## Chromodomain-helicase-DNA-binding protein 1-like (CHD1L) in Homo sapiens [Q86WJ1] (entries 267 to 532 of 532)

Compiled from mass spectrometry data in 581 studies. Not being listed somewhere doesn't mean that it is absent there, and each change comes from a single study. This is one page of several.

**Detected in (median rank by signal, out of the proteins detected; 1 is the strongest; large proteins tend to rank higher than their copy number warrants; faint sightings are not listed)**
RPTEC/TERT1 cells | rank 2600 of 4000 (1 study)
peripheral blood AML blasts | rank 3100 of 5500 (1 study)
SD-1 cells | rank 3100 of 5700 (1 study)
liver endothelial cells | rank 3800 of 8400 (1 study)
Merkel cell carcinoma xenograft tumor (Homo sapiens with Mus musculus) | rank 4300 of 11000 (1 study)
Mast97 cells | rank 3900 of 8700 (1 study)
HaCaT cells (Homo sapiens with Human alphaherpesvirus 1) | rank 3200 of 5800 (1 study)
HPNE cells | rank 3000 of 4900 (1 study)
cancer-associated fibroblasts | rank 3500 of 6700 (2 studies, 3400 to 3500)
PNT1A cells | rank 3100 of 5300 (1 study)
mammary epithelial and breast cancer cell lines | rank 2800 of 4300 (1 study)
WM239A cells | rank 3600 of 7200 (1 study)
neurons | rank 3200 of 5800 (1 study)
C-28/I2 cells | rank 2700 of 3800 (1 study)
PC-3 cells | rank 3800 of 7500 (4 studies, 3300 to 4300)
SK-N-BE(2) cells (Homo sapiens with Human alphaherpesvirus 3) | rank 3200 of 5600 (1 study)
T cells | rank 3200 of 5400 (1 study)
HEK293T cells (Homo sapiens with Severe acute respiratory syndrome coronavirus 2) | rank 3100 of 5200 (1 study)
urothelial cells | rank 3800 of 7500 (1 study)
HK-2 cells (Homo sapiens with Severe acute respiratory syndrome coronavirus 2) | rank 2900 of 4300 (1 study)
Calu-3 cells (Homo sapiens with Severe acute respiratory syndrome coronavirus 2) | rank 3800 of 7400 (3 studies, 2800 to 3800)
breast | rank 3300 of 5900 (1 study)
breast tumor | rank 2800 of 4100 (1 study)
HPAC cells | rank 3400 of 6100 (1 study)
endothelial colony forming cells | rank 4000 of 8300 (1 study)
MDA-MB-415 cells | rank 2800 of 4000 (1 study)
TT cells | rank 3900 of 8100 (1 study)
prostate cancer cells | rank 4300 of 9600 (1 study)
medulloblastoma tumor | rank 4000 of 8300 (1 study)
1BR3-hTERT cells | rank 3800 of 7400 (1 study)
lung | rank 4400 of 9800 (2 studies, 2800 to 5900)
EGI-1 cells | rank 3400 of 5800 (1 study)
LM3 cells | rank 3200 of 5300 (1 study)
urothelial cells (Homo sapiens with BK polyomavirus) | rank 3800 of 7500 (1 study)
THP-1 macrophages | rank 3300 of 5600 (4 studies, 1900 to 3500)
iPSC-derived myoblasts | rank 3400 of 5700 (1 study)
lung endothelial cells | rank 4100 of 8500 (1 study)
kidney endothelial cells | rank 4100 of 8500 (1 study)
Huh7 xenograft tumor (Homo sapiens with Mus musculus) | rank 3000 of 4400 (1 study)
COR-L24 cells | rank 4100 of 8500 (1 study)
midbrain organoids | rank 3600 of 6300 (1 study)
induced hepatocytes | rank 3400 of 5900 (1 study)
pancreas | rank 3600 of 6200 (1 study)
Calu-3 cells | rank 3900 of 7400 (2 studies, 3800 to 3900)
OVCAR-8 cells | rank 3600 of 6300 (2 studies, 3100 to 4100)
HFFF2 cells (Homo sapiens with Human betaherpesvirus 5) | rank 3700 of 6800 (1 study)
patient-derived tumoroids | rank 3700 of 6600 (1 study)
SU.86.86 cells | rank 4100 of 7900 (1 study)
induced neurons | rank 4000 of 7600 (3 studies, 2400 to 5100)
retinal pigment epithelium | rank 3900 of 7100 (1 study)
UT-7 cells | rank 3500 of 5900 (1 study)
HMy2.C1R cells | rank 4000 of 7700 (1 study)
T47D cells | rank 3500 of 5900 (3 studies, 2300 to 4100)
cervical squamous cell carcinoma cells | rank 3700 of 6300 (1 study)
KCNR cells | rank 4300 of 8700 (1 study)
medulloblastoma | rank 4000 of 7700 (2 studies, 3900 to 4100)
HUVEC-CS cells | rank 3600 of 5900 (1 study)
Panc 10.05 cells | rank 3500 of 5500 (1 study)
placenta barrier model | rank 3900 of 7000 (1 study)
BJ-5ta cells | rank 3800 of 6400 (1 study)
renal proximal tubular epithelial cells (Homo sapiens with BK polyomavirus) | rank 4100 of 7500 (1 study)
articular chondrocytes | rank 4000 of 7200 (1 study)
gastric cancer cell lines | rank 4100 of 7500 (1 study)
HFFF-TERT fibroblasts | rank 3900 of 6900 (2 studies, 3000 to 4800)
brain organoids (Homo sapiens with Oropouche virus) | rank 3400 of 5200 (1 study)
pelvis | rank 3500 of 5400 (1 study)
renal proximal tubular epithelial cells | rank 4100 of 7500 (1 study)
pelvis bone marrow | rank 3500 of 5500 (1 study)
KYSE-270 cells | rank 4300 of 8300 (1 study)
SW480 cells | rank 4200 of 7900 (5 studies, 4000 to 4500)
MAST109 cells | rank 4400 of 8700 (1 study)
HFFF2 cells | rank 3900 of 6700 (1 study)
cardiac endothelial cells | rank 4400 of 8400 (1 study)
enteroids | rank 3800 of 6300 (1 study)
peripheral blood mononuclear cells | rank 3700 of 5900 (3 studies, 3100 to 4100)
fibroblasts (Homo sapiens with human cytomegalovirus) | rank 3900 of 6600 (1 study)
germinal vesicle oocytes | rank 3800 of 6000 (1 study)
A431 cells | rank 4300 of 8000 (2 studies, 3400 to 5200)
HFFF-TERT fibroblasts (Homo sapiens with Vaccinia virus) | rank 4000 of 6900 (2 studies, 3000 to 5100)
Ramos cells | rank 4000 of 6700 (2 studies, 3200 to 4700)
DKFZ-BT66 cells | rank 3700 of 5700 (1 study)
blood neutrophils | rank 3500 of 5000 (1 study)
iPSC-derived neural cells | rank 4400 of 8300 (1 study)
A-498 cells | rank 4200 of 7400 (1 study)
pluripotent stem cells | rank 3700 of 5600 (1 study)
liver sinusoidal endothelial cells | rank 4100 of 6800 (1 study)
Flp-In 293 cells | rank 4300 of 7700 (1 study)
H4 cells | rank 3500 of 5100 (1 study)
HEK293 Flp-In cells | rank 4500 of 8400 (1 study)
CD4+ CAR-T cells | rank 3500 of 5100 (1 study)
LX-2 cells | rank 4300 of 7300 (2 studies, 4000 to 4500)
IMR-90 cells | rank 4400 of 7500 (1 study)
ovarian tumor | rank 4300 of 7300 (3 studies, 4300 to 5300)
blood outgrowth endothelial cells | rank 4600 of 8300 (1 study)
HFF-1 cells | rank 3700 of 5400 (3 studies, 2100 to 5200)
naive T cells | rank 3800 of 5400 (1 study)
A549-ACE2 cells (Homo sapiens with Severe acute respiratory syndrome-related coronavirus) | rank 3900 of 5700 (1 study)
vertebra | rank 3900 of 5700 (1 study)
cerebral organoids | rank 4500 of 7500 (3 studies, 3700 to 4900)
prostate cancer organoids | rank 4400 of 7100 (1 study)
bone marrow plasma cells | rank 4000 of 5900 (1 study)
BE(2)-C cells | rank 4500 of 7400 (1 study)
pancreatic islets | rank 4400 of 6900 (1 study)
colon goblet cells | rank 4300 of 6800 (1 study)
PEO1 cells | rank 4200 of 6300 (1 study)
umbilical vein endothelial cells | rank 4300 of 6500 (1 study)
mammary xenograft tumor (Homo sapiens with Mus musculus) | rank 4800 of 8100 (1 study)
metastatic pancreatic ductal adenocarcinoma tumor | rank 4500 of 7000 (1 study)
transplanted colon organoids | rank 4400 of 6700 (1 study)
jejunal enteroids | rank 4400 of 6700 (1 study)
MelJuSo cells | rank 4500 of 6700 (1 study)
HMC3 cells | rank 4900 of 8100 (2 studies, 4700 to 5200)
kidney tubular epithelial cells | rank 5300 of 9200 (1 study)
BT-20 cells | rank 5000 of 8100 (1 study)
pancreatic neuroendocrine neoplasm | rank 4700 of 7000 (1 study)
liver metastasis | rank 4800 of 7000 (1 study)
iPSC-derived macrophages | rank 5600 of 9100 (1 study)
microglia | rank 5000 of 7200 (1 study)
iPSC-derived astrocytes (Homo sapiens with JC polyomavirus) | rank 5300 of 7600 (1 study)
colorectal tumor | rank 6300 of 10000 (1 study)

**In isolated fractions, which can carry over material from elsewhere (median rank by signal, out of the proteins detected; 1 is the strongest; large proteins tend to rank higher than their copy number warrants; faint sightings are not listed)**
HEK293 cells, polysome fractions 11-20 | rank 390 of 2300 (1 study)
HEK293 cells, polysome fractions 9-10 | rank 530 of 2900 (1 study)
HL-60 cells, nucleus | rank 540 of 1900 (1 study)
HEK293 cells, chromatin | rank 1100 of 4500 (1 study)
AMO-1 cells, cell surface | rank 910 of 3300 (1 study)
SU-DHL-5 cells, chromatin | rank 950 of 3400 (1 study)
Huh7 cells, nucleus | rank 1100 of 4200 (1 study)
fibroblasts, nucleus (Homo sapiens with Murine respirovirus) | rank 1800 of 6600 (1 study)
Huh7 cells, cytoplasm | rank 1700 of 5700 (1 study)
fibroblasts, nucleus | rank 1800 of 6600 (1 study)

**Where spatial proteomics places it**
chromatin | U2OS cells, THP-1 cells
cytosol, including cytoskeleton (UniProt gives nucleus and chromosome) | HCC827 cells, NCI-H322 cells

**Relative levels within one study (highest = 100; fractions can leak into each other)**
biliary tract cancer cell lines 100, haematopoietic and lymphoid cancer cell lines 87, pleura cancer cell lines 76, stomach cancer cell lines 75, down to endometrium cancer cell lines 41
HCC1187 cells 100, MCF7 cells 64, HCC1954 cells 61, HCC70 cells 60, down to HCC1937 cells 33
HCC1143 cells 100, HCC38 cells 90, MCF7 cells 72, CAL-51 cells 68, down to MDA-MB-157 cells 42
HCC1599 cells 100, HCC2157 cells 84, MDA-MB-453 cells 69, MDA-MB-468 cells 67, down to HCC1937 cells 38
embryoid bodies 100, induced pluripotent stem cells 92, foreskin fibroblasts 56
RKO cells 100, induced pluripotent stem cells 88, HT-29 cells 58
Kasumi-1 cells 100, PLB-985 cells 96, OCI-AML5 cells 81, SKM-1 cells 77, down to UT-7 cells 15
A375 cells 100, G-361 cells 74, SK-MEL-1 cells 73, SH-4 cells 67, down to RPMI-7951 cells 49
Jurkat cells 100, HEK293T cells 92, SK-N-AS cells 91, CAL-33 cells 42
HuH-6 cells 100, HepG2 cells 92, HuH-1 cells 86, Hep3B cells 81, down to PH5CH hepatocytes 35
NCI-H2030 cells 100, BLM cells 99, SK-MEL-147 cells 95, NCI-H1975 cells 94, down to MCF7 cells 47
AsPC-1 cells 100, PANC-1 cells 57, MIA PaCa-2 cells 50, SW1990 cells 37, down to Panc 10.05 cells 28
Jurkat cells 100, HEK293 cells 42, RKO cells 39, A549 cells 39, down to GAMG cells 13
Huh-6 cells 100, HepG2 cells 92, HuH-1 cells 86, Hep3B cells 81, down to PH5CH-LTm cells 26
A2780 cells 100, IGROV1 cells 54, JHOC-5 cells 52, OVSAHO cells 49, down to KURAMOCHI cells 25
fractions of neural stem cells: nucleus 100, whole 26, cytosol 14
fractions of HEK293T cells: whole 100, microsomes 73, REEP5-positive ER membrane vesicles 43

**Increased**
22Rv1 prostate cancer cells vs benign RWPE-1 cells, both in MEM, in human 22Rv1 prostate cancer cells vs human RWPE-1 benign prostate epithelial cells: 11× (n=3)
colorectal cancer tumor vs adjacent normal tissue, in colon tissue from colorectal cancer patients: 1.6× (n=45)
neoplastic parenchyma vs histologically healthy acinar parenchyma, in microdissected parenchymal regions of pancreas from pancreatic ductal adenocarcinoma patients: 2.1× (n=9)
heat shock vs control, in crude chromatin fraction of human HEK293 cells: 3.3× (n=3)
heat shock followed by recovery vs control, in crude chromatin fraction of human HEK293 cells: 2.7× (n=3)
MRPS27 knockout vs wild type, in human HEK293 cells: 1.6× (n=4)
MRPS31 knockout vs wild type, in human HEK293 cells: 1.8× (n=4)
HNF4A DNA-binding domain deletion vs wild type, at day 9, in hepatic progenitor cells (day 9 of differentiation) derived from human embryonic stem cells: quantified only in Day 9 DBD mutant (n=4)
25 µM mitragynine (24 h) vs DMSO vehicle, in human HT-29 colorectal adenocarcinoma cells: 1.6× (n=5)
iPSC 201B7 vs parental dermal fibroblasts, in human induced pluripotent stem cells 201B7 vs human dermal fibroblasts HDF1388 in culture: 2.3× (n=3)
hepatocellular carcinoma tumor vs adjacent non-tumorous liver, in immune cell-depleted cell pellets (tumor, hepatocyte and stromal cells) from liver tissue of patients with hepatocellular carcinoma: 1.8× (n=29)
LNCaP prostate cancer cells vs benign RWPE-1 cells, both in MEM, in human LNCaP prostate cancer cells vs human RWPE-1 benign prostate epithelial cells: 5.1× (n=3)
STARD7 shRNA knockdown vs control shRNA, in human MCF7 breast cancer cells: 1.5× (n=3)
TA shRNA knockdown vs wild type (10 days), in human MKL-1 Merkel cell carcinoma cells: 1.8× (n=3)
wheldone (1 µM, 24 h) vs DMSO, in human OV231 ovarian cancer cells: 1.6× (n=3)
500 nM brequinar (7 days) vs DMSO, in human PaTu-8902 pancreatic cancer cells: 1.3× (n=3)
5 uM brequinar (7 days) vs DMSO, in human PaTu-8902 pancreatic cancer cells: 1.6× (n=3)
PC3 prostate cancer cells vs benign RWPE-1 cells, both in MEM, in human PC3 prostate cancer cells vs human RWPE-1 benign prostate epithelial cells: 3.3× (n=3)
SW620 vs SW480 cells, in human SW620 colorectal adenocarcinoma cells vs human SW480 colorectal adenocarcinoma cells: 1.6× (n=3)
H2O2 (5 min) vs untreated, in chromatin fraction of human U2OS cells: 2.3× (n=4)
H2O2 (20 min) vs untreated, in chromatin fraction of human U2OS cells: 1.7× (n=4)

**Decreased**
6 Gy irradiation (48 h) vs untreated, in PBRM1 knockout cells, in human 1BR3-hTERT immortalized fibroblasts: 1.5× (n=2)
PeS-9 (4 µM, 48 h) vs DMSO vehicle, in human 22Rv1 prostate cancer cells: 1.7× (n=3)
day 120 vs day 0 of differentiation, in human cerebral organoids derived from stem cells: 1.6× (n=4)
interferon gamma (600 ng/ml, 48 h) vs DMSO vehicle control, in colorectal cancer patient-derived organoid cells expanded in culture: 1.4× (n=3)
menadione vs untreated, in human DU145 prostate cancer cells: 1.6× (n=4)
5 µM FRB44 vs untreated, in patient-derived GNS166 glioma stem cells cultured as adherent neural stem cell cultures: 1.5× (n=4)
indisulam (24 h) vs DMSO, in human HCT116 cells: 1.6× (n=6)
HA-tagged Orf9b expression vs mock, in TOM70 knockdown cells, in human HEK293 cells grown on galactose medium: quantified only in KD mock (n=4)
doxycycline induction of GFP-TDP-43 wild type vs uninduced, in human HEK-293 cells with a doxycycline-inducible GFP-TDP-43 wild type transgene: 1.5× (n=4)
chronic heat stress 39 °C for 1 day vs 37 °C, wild type, in human HEK293T cells: 1.9× (n=3)
chronic heat stress 39 °C for 4 days vs 37 °C, wild type, in human HEK293T cells: 1.5× (n=3)
chronic heat stress 39 °C for 4 days vs 37 °C, Hsp90α knockout, in human HEK293T cells: 1.6× (n=3)
simvastatin (25 µM, 48 h) vs vehicle control, in human HepG2 cells: 2.5× (n=3, technical repeats)
testosterone, follistatin and myokine cocktail combined vs untreated, in human embryonic stem cell-derived skeletal muscle myotubes (GENEA016 line) differentiated in culture: 2.3× (n=3)
follistatin vs untreated, in human embryonic stem cell-derived skeletal muscle myotubes (GENEA016 line) differentiated in culture: 3.2× (n=3)
sodium butyrate (0.5 mM, 5 days) vs undifferentiated, in human HL-60 clone 15 cells: 1.6× (n=4)
sodium butyrate plus IL-5 (5 days) vs undifferentiated, in human HL-60 clone 15 cells: 1.6× (n=4)
Torin2 (24 h) vs DMSO, in human HMC3 microglial cells: 1.7× (n=3)
Inflachromene (5 days) vs untreated, in proliferative early-passage human IMR90 lung fibroblasts: 1.7× (n=3)
DMAG-17 (3 days) vs untreated, in proliferative early-passage human IMR90 lung fibroblasts: 1.7× (n=3)
serum starvation (0.01% FBS, 1 day) vs complete medium, in proliferative early-passage human IMR90 lung fibroblasts: 1.9× (n=3)
Ngn2-induced neurons (18 days) vs hiPSCs, in human hiPSC-derived Ngn2-induced neurons vs human hiPSCs: 6.3× (n=2)
day 4 vs day 0 of neuronal differentiation, in H9 human embryonic stem cells differentiating into induced neurons by NGN2 induction: 1.3× (n=2)
day 6 vs day 0 of neuronal differentiation, in H9 human embryonic stem cells differentiating into induced neurons by NGN2 induction: 1.3× (n=2)
day 8 vs day 0 of neuronal differentiation, in H9 human embryonic stem cells differentiating into induced neurons by NGN2 induction: 1.3× (n=2)
day 10 vs day 0 of neuronal differentiation, in H9 human embryonic stem cells differentiating into induced neurons by NGN2 induction: 1.4× (n=2); this study has 2 more such comparisons
day 7 of neuronal induction vs undifferentiated iPSCs, in human iPSC-derived cells carrying doxycycline-inducible NGN2, cultured feeder-free: 2.1× (n=3)
day 14 of neuronal induction vs undifferentiated iPSCs, in human iPSC-derived cells carrying doxycycline-inducible NGN2, cultured feeder-free: 1.7× (n=3)
day 60 vs day 5 of maturation, wild type, in human iPSC-derived cardiomyocytes: 8× (n=3)
day 17 of differentiation vs day 0, in human induced pluripotent stem cells differentiated into keratinocytes in culture: 2.5× (n=5)
day 7 of neuronal differentiation vs undifferentiated iPSCs, in human KOLF2.1J iPSCs differentiated into neurons in culture: 2.2× (n=5)
day 10 of neuronal differentiation vs undifferentiated iPSCs, in human KOLF2.1J iPSCs differentiated into neurons in culture: 3.2× (n=5)
day 14 of neuronal differentiation vs undifferentiated iPSCs, in human KOLF2.1J iPSCs differentiated into neurons in culture: 4.3× (n=5)
day 21 of neuronal differentiation vs undifferentiated iPSCs, in human KOLF2.1J iPSCs differentiated into neurons in culture: 3.5× (n=5)
day 28 of neuronal differentiation vs undifferentiated iPSCs, in human KOLF2.1J iPSCs differentiated into neurons in culture: 5× (n=5)
day 5 vs day 0 of doxycycline-induced NGN3 differentiation, in human NGN3-inducible iPSC-derived neurons (NGN3m line) differentiated in culture: 2.2× (n=3)
day 5 vs day 3 of doxycycline-induced NGN3 differentiation, in human NGN3-inducible iPSC-derived neurons (NGN3m line) differentiated in culture: 2.1× (n=3)
day 7 of differentiation vs day 0 iPSCs, in human Ff-I01 iPSCs differentiated into hepatocyte-like cells in 2D culture: 1.7× (n=3)
day 13 of differentiation vs day 0 iPSCs, in human Ff-I01 iPSCs differentiated into hepatocyte-like cells in 2D culture: 1.5× (n=3)
day 17 of differentiation vs day 0 iPSCs, in human Ff-I01 iPSCs differentiated into hepatocyte-like cells in 2D culture: 2.7× (n=2)
day 21 of differentiation vs day 0 iPSCs, in human Ff-I01 iPSCs differentiated into hepatocyte-like cells in 2D culture: 1.9× (n=3)
apical-out suspension culture vs Matrigel culture, both in differentiation medium for 6 days, in human jejunal enteroids derived from adult stem cells: 2.9× (n=4)
heat shock (0 h recovery) vs mock shock, in NP-40-soluble proteins of human K562 cells: 1.7× (n=3)
heat shock (1 h recovery) vs mock shock, in NP-40-soluble proteins of human K562 cells: 1.7× (n=3)
heat shock (2 h recovery) vs mock shock, in NP-40-soluble proteins of human K562 cells: 1.9× (n=3)
heat shock (3 h recovery) vs mock shock, in NP-40-soluble proteins of human K562 cells: 1.7× (n=3)
10 nM R1881 vs ethanol vehicle, in human LNCaP cells grown in charcoal-stripped serum medium: 1.6× (n=3)
day 15 of differentiation vs day 0, wild type, in human LUHMES cells differentiated towards neurons in culture: 1.8× (n=3)
FGF2 (24 h) vs control, in human MCF-7 breast cancer cells: 1.6× (n=3)
FGF4 (24 h) vs control, in human MCF-7 breast cancer cells: 1.5× (n=3)
long-term estrogen-deprived (LTED) vs parental, both serum-starved and unstimulated, in human MCF7 breast cancer cells: 1.6× (n=3)
tamoxifen-resistant (TAMR) vs parental, both serum-starved and unstimulated, in human MCF7 breast cancer cells: 1.6× (n=3)
day 10 vs day 1 of differentiation, without IGF1, in primary human myotubes differentiated in culture from skeletal muscle myoblasts in serum-free medium: quantified only in -IGF1 day 1 (n=4)
day 8 vs day 0 of neuronal induction, 2D culture, in human ReNcell neural stem cells differentiated into neurons: 1.3× (n=2)
retinoic acid (7 days) vs vehicle, in human SH-SY5Y neuroblastoma cells: 2× (n=3)
differentiation for 10 days vs undifferentiated, wild type, in human SH-SY5Y neuroblastoma cells: 1.7× (n=3)
10-fold excess cysteine vs complete medium (24 h), in human SKBR3 cells: 2.2× (n=3)
PMA-differentiated M0 macrophages vs undifferentiated THP-1 monocytes, in PMA-differentiated human THP-1 macrophages vs human THP-1 cells: 2.5× (n=3)

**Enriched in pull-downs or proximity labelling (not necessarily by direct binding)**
BRD9-TurboID vs mCherry-TurboID control, in streptavidin pull-downs of biotinylated proteins from human A549 cells expressing BRD9-TurboID vs streptavidin pull-downs of biotinylated proteins from human A549 cells expressing mCherry-TurboID: 6.3× (n=3)
SRBD1-HA pull-down vs parental cells without HA tag, in anti-HA pull-downs from formaldehyde-crosslinked human HAP1 cells: quantified only in SRBD1-HA bait (n=4)
N-terminal BirA-PAX3-FOXO1 proximity labelling vs BirA alone, in streptavidin pull-downs of biotinylated proteins from human HEK293T cells: 5× (n=4)
C-terminal BirA-PAX3-FOXO1 proximity labelling vs BirA alone, in streptavidin pull-downs of biotinylated proteins from human HEK293T cells: 5.4× (n=4)
ZBTB11-GFP pull-down vs GFP alone, in anti-GFP chromatin pull-downs from human HEK293T cells with doxycycline-induced GFP-tagged protein: quantified only in ZBTB11-GFP (n=2)
TurboID-FOXD1 pull-down vs TurboID alone, in streptavidin pull-downs from human 293T cells expressing TurboID: 7.5× (n=3)
nucleosome pull-down vs empty beads, in streptavidin-bead pull-downs from human HEK293T cell lysate: 130× (n=3)
chromatosome (unmodified H1.2) pull-down vs empty beads, in streptavidin-bead pull-downs from human HEK293T cell lysate: 110× (n=3)
Af1521 beads vs empty beads, with wild-type PARP14 expressed, in Af1521 macrodomain pull-downs from human HEK293T cells expressing YFP-PARP14 vs empty control-bead pull-downs from human HEK293T cells expressing YFP-PARP14: 5.1× (n=5, technical repeats)
Af1521 beads vs empty beads, with macrodomain 1 mutant PARP14 expressed, in Af1521 macrodomain pull-downs from human HEK293T cells expressing YFP-PARP14 vs empty control-bead pull-downs from human HEK293T cells expressing YFP-PARP14: 4.9× (n=5, technical repeats)
GFP-ALC1 pull-down vs GFP alone, in anti-GFP pull-downs from human U2OS (FRT) ALC1-knockout cells expressing GFP-tagged proteins: 34000× (n=4)
PARP1-GFP pull-down vs GFP alone, unirradiated, in anti-GFP pull-downs from human U2OS (FRT) cells expressing GFP-tagged proteins: 13× (n=4)
PARP1-GFP pull-down vs GFP alone, both UV-C irradiated, in anti-GFP pull-downs from human U2OS (FRT) cells expressing GFP-tagged proteins: 14× (n=4)
GFP-PARP2 pull-down vs GFP alone, both UV-C irradiated, in anti-GFP pull-downs from human U2OS (FRT) cells expressing GFP-tagged proteins: 190× (n=4)
GFP-TPX2 pull-down vs GFP alone, in anti-GFP pull-downs from human U2OS cells: quantified only in GFP-TPX2 (n=3)

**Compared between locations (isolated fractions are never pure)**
blood outgrowth endothelial cells vs umbilical vein endothelial cells, both untreated, in Homo sapiens: 1.8× lower (n=3)
nucleus vs cytoplasm in mock-infected cells, in Homo sapiens cultured cells: 26× higher (n=4)
fibroblasts vs iPSCs, in Homo sapiens: 1.6× lower (n=3)
nuclear fraction vs cytoplasmic fraction, in Homo sapiens HEK293F cells: 1.8× higher (n=4)
microsomes vs cell lysate, in human HEK293T cells expressing cleavable epitope-tagged REEP5: 1.5× lower (n=3)
microsomes vs cell lysate, in human HEK293T cells expressing cleavable epitope-tagged SEC61b: 1.6× lower (n=3)
HepG2 cells vs PH5CH hepatocytes, in Homo sapiens: 2.6× higher (n=3)
HT-29 cells vs iPSCs, in Homo sapiens: 1.4× lower (n=3)
KURAMOCHI vs OVSAHO cells, in Homo sapiens: 1.9× lower (n=6)
nucleus vs whole cell input, in human neural stem cells: 3.3× higher (n=4)
nucleus vs cytosol, in human neural stem cells: 5.5× higher (n=4)
hSYN1::dTomato+ neurons vs SOX2::EGFP+ progenitors at day 40, in Homo sapiens: 1.5× lower (n=3)
hSYN1::dTomato+ neurons vs SOX2::EGFP+ progenitors at day 60, in Homo sapiens: 1.8× lower (n=3)
hSYN1::dTomato+ neurons vs SOX2::EGFP+ progenitors at day 90, in Homo sapiens: 1.8× lower (n=3)
hSYN1::dTomato+ neurons vs SOX2::EGFP+ progenitors at day 120, in Homo sapiens: 1.7× lower (n=3)

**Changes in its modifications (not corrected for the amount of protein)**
S628 phosphorylation (Q86WJ1): USP7 inhibitor (2 h) vs untreated, in human retinal pigment epithelial cells: 1.3× higher (n=3)
S628 phosphorylation (Q86WJ1): USP7 inhibitor (4 h) vs untreated, in human retinal pigment epithelial cells: 1.5× higher (n=2)
S628 phosphorylation (Q86WJ1): okadaic acid vs untreated, in human retinal pigment epithelial cells: 2.2× higher (n=3)
S628 phosphorylation (Q86WJ1): additional 10% serum (10 min) vs untreated, in human SU-DHL-4 cells: 4.6× higher (n=4)
S636 phosphorylation (Q86WJ1): DYRK1A(WT)-SFB overexpression vs parental, in human RPE-1 retinal pigment epithelial cells: 2.8× higher (n=4)
S636 phosphorylation (Q86WJ1): kinase-dead DYRK1A(K188R)-SFB vs wild-type DYRK1A-SFB overexpression, in human RPE-1 retinal pigment epithelial cells: 3.2× lower (n=4)
S888 phosphorylation (Q86WJ1): 10% serum (10 min) vs untreated, in human HaCaT cells: 2.6× higher (n=4)
T629 phosphorylation (Q86WJ1): 10% serum (10 min) vs untreated, in human HepG2 cells: 74× higher (n=4)